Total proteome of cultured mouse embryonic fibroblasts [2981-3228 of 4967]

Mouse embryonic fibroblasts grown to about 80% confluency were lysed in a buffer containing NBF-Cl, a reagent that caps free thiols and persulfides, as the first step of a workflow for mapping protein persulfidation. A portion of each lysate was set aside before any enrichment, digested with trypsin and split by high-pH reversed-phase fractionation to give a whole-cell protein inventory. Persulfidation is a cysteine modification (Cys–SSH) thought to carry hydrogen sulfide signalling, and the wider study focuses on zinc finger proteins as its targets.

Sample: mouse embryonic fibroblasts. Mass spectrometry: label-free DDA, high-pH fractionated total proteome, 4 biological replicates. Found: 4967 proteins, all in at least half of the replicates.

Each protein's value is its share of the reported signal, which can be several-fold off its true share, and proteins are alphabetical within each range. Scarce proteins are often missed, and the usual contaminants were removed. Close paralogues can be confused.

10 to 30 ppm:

| gene | protein |
| --- | --- |
| Abcb1b | ATP-dependent translocase ABCB1 |
| Acsf3 | Malonate--CoA ligase ACSF3, mitochondrial |
| Acyp1 | Acylphosphatase-1 |
| Adat3 | Probable inactive tRNA-specific adenosine deaminase-like protein 3 |
| Agap3 | Arf-GAP with GTPase, ANK repeat and PH domain-containing protein 3 |
| Aif1l | Allograft inflammatory factor 1-like |
| Ap1s1 | AP-1 complex subunit sigma-1A |
| Apaf1 | Apoptotic protease-activating factor 1 |
| Asap1 | Arf-GAP with SH3 domain, ANK repeat and PH domain-containing protein 1 |
| Atad2 | ATPase family AAA domain-containing protein 2 |
| Atl2 | Atlastin-2 |
| Atp11a | Phospholipid-transporting ATPase IH |
| Atp6ap2 | Renin receptor |
| Atp6v0a1 | V-type proton ATPase 116 kDa subunit a 1 |
| Aurkb | Aurora kinase B |
| Aven | Cell death regulator Aven |
| Babam2 | BRISC and BRCA1-A complex member 2 |
| Bag1 | BAG family molecular chaperone regulator 1 |
| Brd3 | Bromodomain-containing protein 3 |
| Cacul1 | CDK2-associated and cullin domain-containing protein 1 |
| Camk1 | Calcium/calmodulin-dependent protein kinase type 1 |
| Camk1d | Calcium/calmodulin-dependent protein kinase type 1D |
| Carnmt1 | Carnosine N-methyltransferase |
| Ccdc25 | Coiled-coil domain-containing protein 25 |
| Ccnh | Cyclin-H |
| Cdc20 | Cell division cycle protein 20 homolog |
| Cdkn2aip | CDKN2A-interacting protein |
| Cert1 | Ceramide transfer protein |
| Champ1 | Chromosome alignment-maintaining phosphoprotein 1 |
| Cirbp | Cold-inducible RNA-binding protein |
| Clpb | Mitochondrial disaggregase |
| Col10a1 | Collagen alpha-1(X) chain |
| Colec12 | Collectin-12 |
| Commd7 | COMM domain-containing protein 7 |
| Crybg3 | Beta/gamma crystallin domain-containing protein 3 |
| Cryzl1 | Quinone oxidoreductase-like protein 1 |
| Cyth3 | Cytohesin-3 |
| Dbr1 | Lariat debranching enzyme |
| Dcaf1 | DDB1- and CUL4-associated factor 1 |
| Dcaf8 | DDB1- and CUL4-associated factor 8 |
| Dcun1d1 | DCN1-like protein 1 |
| Ddx24 | ATP-dependent RNA helicase DDX24 |
| Ddx31 | ATP-dependent DNA helicase DDX31 |
| Dffa | DNA fragmentation factor subunit alpha |
| Dhrs1 | Dehydrogenase/reductase SDR family member 1 |
| Dido1 | Death-inducer obliterator 1 |
| Dnajc17 | DnaJ homolog subfamily C member 17 |
| Dph5 | Diphthine methyl ester synthase |
| Dus3l | tRNA-dihydrouridine(47) synthase [NAD(P)(+)]-like |
| Eci2 | Enoyl-CoA delta isomerase 2 |
| Ect2 | Protein ECT2 |
| Edem3 | ER degradation-enhancing alpha-mannosidase-like protein 3 |
| Eed | Polycomb protein EED |
| Efr3a | Protein EFR3 homolog A |
| Ehmt1 | Histone-lysine N-methyltransferase EHMT1 |
| Eif1ad | Probable RNA-binding protein EIF1AD |
| Eif2d | Eukaryotic translation initiation factor 2D |
| Epn1 | Epsin-1 |
| Ergic3 | Endoplasmic reticulum-Golgi intermediate compartment protein 3 |
| Errfi1 | ERBB receptor feedback inhibitor 1 |
| Exoc3 | Exocyst complex component 3 |
| Exoc7 | Exocyst complex component 7 |
| Fadd | FAS-associated death domain protein |
| Fads1 | Acyl-CoA (8-3)-desaturase |
| Fam114a2 | Protein FAM114A2 |
| Fastkd5 | FAST kinase domain-containing protein 5, mitochondrial |
| Fbxo22 | F-box only protein 22 |
| Fbxo30 | F-box only protein 30 |
| Fsaf1 | 40S small subunit processome assembly factor 1 |
| Gabpa | GA-binding protein alpha chain |
| Galnt7 | N-acetylgalactosaminyltransferase 7 |
| Gamt | Guanidinoacetate N-methyltransferase |
| Gatd1 | Glutamine amidotransferase-like class 1 domain-containing protein 1 |
| Gga1 | ADP-ribosylation factor-binding protein GGA1 |
| Gga2 | ADP-ribosylation factor-binding protein GGA2 |
| Ggcx | Vitamin K-dependent gamma-carboxylase |
| Gkap1 | G kinase-anchoring protein 1 |
| Gnpat | Dihydroxyacetone phosphate acyltransferase |
| Golga5 | Golgin subfamily A member 5 |
| Gtf2a1 | Transcription initiation factor IIA subunit 1 |
| Gtf2e2 | General transcription factor IIE subunit 2 |
| Gtf3c1 | General transcription factor 3C polypeptide 1 |
| Gtf3c2 | General transcription factor 3C polypeptide 2 |
| H6pd | GDH/6PGL endoplasmic bifunctional protein |
| Haus8 | HAUS augmin-like complex subunit 8 |
| Heatr5b | HEAT repeat-containing protein 5B |
| Helb | DNA helicase B |
| Hexim1 | Protein HEXIM1 |
| Ilvbl | 2-hydroxyacyl-CoA lyase 2 |
| Inpp1 | Inositol polyphosphate 1-phosphatase |
| Ints11 | Integrator complex subunit 11 |
| Itgb5 | Integrin beta-5 |
| Ivd | Isovaleryl-CoA dehydrogenase, mitochondrial |
| Kdm3b | Lysine-specific demethylase 3B |
| Kdm5c | Lysine-specific demethylase 5C |
| Keap1 | Kelch-like ECH-associated protein 1 |
| Kin | DNA/RNA-binding protein KIN17 |
| Knop1 | Lysine-rich nucleolar protein 1 |
| Lclat1 | Lysocardiolipin acyltransferase 1 |
| Ldah | Lipid droplet-associated hydrolase |
| Ldb1 | LIM domain-binding protein 1 |
| Lemd2 | LEM domain-containing protein 2 |
| Lgalsl | Galectin-related protein |
| Ltv1 | Protein LTV1 homolog |
| Map1a | Microtubule-associated protein 1A |
| Mark3 | MAP/microtubule affinity-regulating kinase 3 |
| Mbd2 | Methyl-CpG-binding domain protein 2 |
| Mcat | Malonyl-CoA-acyl carrier protein transacylase, mitochondrial |
| Mccc2 | Methylcrotonoyl-CoA carboxylase beta chain, mitochondrial |
| Mcm3ap | Germinal-center associated nuclear protein |
| Med23 | Mediator of RNA polymerase II transcription subunit 23 |
| Mepce | 7SK snRNA methylphosphate capping enzyme |
| Mettl26 | Methyltransferase-like 26 |
| Mkln1 | Muskelin |
| Mlh1 | DNA mismatch repair protein Mlh1 |
| Mms19 | MMS19 nucleotide excision repair protein homolog |
| Mpdz | Multiple PDZ domain protein |
| Mrpl1 | Large ribosomal subunit protein uL1m |
| Mrpl21 | Large ribosomal subunit protein bL21m |
| Mrpl50 | Large ribosomal subunit protein mL50 |
| Mrps10 | Small ribosomal subunit protein uS10m |
| Mrps7 | Small ribosomal subunit protein uS7m |
| Mtch1 | Mitochondrial carrier homolog 1 |
| Mtmr2 | Phosphatidylinositol-3,5-bisphosphate 3-phosphatase MTMR2 |
| Mtnd5 | NADH-ubiquinone oxidoreductase chain 5 |
| Mtor | Serine/threonine-protein kinase mTOR |
| Myo1b | Unconventional myosin-Ib |
| Nbn | Nibrin |
| Ncapd3 | Condensin-2 complex subunit D3 |
| Ncapg2 | Condensin-2 complex subunit G2 |
| Nceh1 | Neutral cholesterol ester hydrolase 1 |
| Nck1 | SH2/SH3 adapter protein Nck1 |
| Ndufb8 | NADH dehydrogenase [ubiquinone] 1 beta subcomplex subunit 8, mitochondrial |
| Nelfa | Negative elongation factor A |
| Nelfcd | Negative elongation factor D |
| Nelfe | Negative elongation factor E |
| Nom1 | Nucleolar MIF4G domain-containing protein 1 |
| Notch2 | Neurogenic locus notch homolog protein 2 |
| Nras | GTPase NRas |
| Osbpl11 | Oxysterol-binding protein-related protein 11 |
| Osbpl8 | Oxysterol-binding protein-related protein 8 |
| Ovca2 | Esterase OVCA2 |
| Oxr1 | Oxidation resistance protein 1 |
| Pak3 | Serine/threonine-protein kinase PAK 3 |
| Parg | Poly(ADP-ribose) glycohydrolase |
| Parl | Presenilin-associated rhomboid-like protein, mitochondrial |
| Pawr | PRKC apoptosis WT1 regulator protein |
| Pbrm1 | Protein polybromo-1 |
| Pcbp4 | Poly(rC)-binding protein 4 |
| Pcca | Propionyl-CoA carboxylase alpha chain, mitochondrial |
| Pccb | Propionyl-CoA carboxylase beta chain, mitochondrial |
| Pdxp | Chronophin |
| Pecr | Peroxisomal trans-2-enoyl-CoA reductase |
| Peg10 | Retrotransposon-derived protein PEG10 |
| Pelo | Protein pelota homolog |
| Phf23 | PHD finger protein 23 |
| Piezo1 | Piezo-type mechanosensitive ion channel component 1 |
| Pik3r2 | Phosphatidylinositol 3-kinase regulatory subunit beta |
| Pip4k2c | Phosphatidylinositol 5-phosphate 4-kinase type-2 gamma |
| Pkn1 | Serine/threonine-protein kinase N1 |
| Plpp1 | Phospholipid phosphatase 1 |
| Plscr3 | Phospholipid scramblase 3 |
| Pold3 | DNA polymerase delta subunit 3 |
| Polrmt | DNA-directed RNA polymerase, mitochondrial |
| Ppp1r10 | Serine/threonine-protein phosphatase 1 regulatory subunit 10 |
| Ppp6r1 | Serine/threonine-protein phosphatase 6 regulatory subunit 1 |
| Ppt1 | Palmitoyl-protein thioesterase 1 |
| Prepl | Prolyl endopeptidase-like |
| Prkd1 | Serine/threonine-protein kinase D1 |
| Prkra | Interferon-inducible double-stranded RNA-dependent protein kinase activator A |
| Prpf39 | Pre-mRNA-processing factor 39 |
| Prpsap2 | Phosphoribosyl pyrophosphate synthase-associated protein 2 |
| Prss23 | Serine protease 23 |
| Ptgr1 | Prostaglandin reductase 1 |
| Ptx3 | Pentraxin-related protein PTX3 |
| Pum2 | Pumilio homolog 2 |
| R3hcc1l | Coiled-coil domain-containing protein R3HCC1L |
| Rab11fip5 | Rab11 family-interacting protein 5 |
| Rab12 | Ras-related protein Rab-12 |
| Rabac1 | Prenylated Rab acceptor protein 1 |
| Rabl6 | Rab-like protein 6 |
| Rap2b | Ras-related protein Rap-2b |
| Rap2c | Ras-related protein Rap-2c |
| Rbm26 | RNA-binding protein 26 |
| Rdh11 | Retinol dehydrogenase 11 |
| Rexo4 | RNA exonuclease 4 |
| Rnf40 | E3 ubiquitin-protein ligase BRE1B |
| Rrad | GTP-binding protein RAD |
| Rragc | Ras-related GTP-binding protein C |
| Rras2 | Ras-related protein R-Ras2 |
| Safb2 | Scaffold attachment factor B2 |
| Sdc4 | Syndecan-4 |
| Sdf2l1 | Stromal cell-derived factor 2-like protein 1 |
| Sema3a | Semaphorin-3A |
| Septin10 | Septin-10 |
| Septin8 | Septin-8 |
| Slc12a2 | Solute carrier family 12 member 2 |
| Slc16a3 | Monocarboxylate transporter 4 |
| Slc25a17 | Peroxisomal membrane protein PMP34 |
| Slc27a3 | Long-chain fatty acid transport protein 3 |
| Slc7a6 | Y+L amino acid transporter 2 |
| Slu7 | Pre-mRNA-splicing factor SLU7 |
| Smarcd2 | SWI/SNF-related matrix-associated actin-dependent regulator of chromatin subfamily D member 2 |
| Smg1 | Serine/threonine-protein kinase SMG1 |
| Sms | Spermine synthase |
| Spryd4 | SPRY domain-containing protein 4 |
| Sqle | Squalene monooxygenase |
| Sumf1 | Formylglycine-generating enzyme |
| Sumo1 | Small ubiquitin-related modifier 1 |
| Supv3l1 | ATP-dependent RNA helicase SUPV3L1, mitochondrial |
| Synj2bp | Synaptojanin-2-binding protein |
| Tarbp2 | RISC-loading complex subunit TARBP2 |
| Tbcc | Tubulin-specific chaperone C |
| Tbce | Tubulin-specific chaperone E |
| Tcf12 | Transcription factor 12 |
| Telo2 | Telomere length regulation protein TEL2 homolog |
| Thada | tRNA (32-2'-O)-methyltransferase regulator THADA |
| Thy1 | Thy-1 membrane glycoprotein |
| Tigar | Fructose-2,6-bisphosphatase TIGAR |
| Tmem209 | Transmembrane protein 209 |
| Tmem70 | Transmembrane protein 70, mitochondrial |
| Tnfrsf10b | Tumor necrosis factor receptor superfamily member 10B |
| Topbp1 | DNA topoisomerase 2-binding protein 1 |
| Tpbg | Trophoblast glycoprotein |
| Trappc4 | Trafficking protein particle complex subunit 4 |
| Trmt10a | tRNA methyltransferase 10 homolog A |
| Ttc27 | Tetratricopeptide repeat protein 27 |
| Ttk | Dual specificity protein kinase TTK |
| Tubgcp2 | Gamma-tubulin complex component 2 |
| Txndc15 | Thioredoxin domain-containing protein 15 |
| Ubl4a | Ubiquitin-like protein 4A |
| Ubr2 | E3 ubiquitin-protein ligase UBR2 |
| Ubr7 | Putative E3 ubiquitin-protein ligase UBR7 |
| Uqcrb | Cytochrome b-c1 complex subunit 7 |
| Vac14 | Protein VAC14 homolog |
| Vcpip1 | Deubiquitinating protein VCPIP1 |
| Vps35l | VPS35 endosomal protein-sorting factor-like |
| Vps45 | Vacuolar protein sorting-associated protein 45 |
| Vps4a | Vacuolar protein sorting-associated protein 4A |
| Wdr26 | WD repeat-containing protein 26 |
| Wdr89 | WD repeat-containing protein 89 |
| Ybx2 | Y-box-binding protein 2 |
| Zcchc8 | Zinc finger CCHC domain-containing protein 8 |
| Zdhhc5 | Palmitoyltransferase ZDHHC5 |
| Zmym2 | Zinc finger MYM-type protein 2 |
| Znf148 | Zinc finger protein 148 |
| Znf830 | Zinc finger protein 830 |
| Zwilch | Protein zwilch homolog |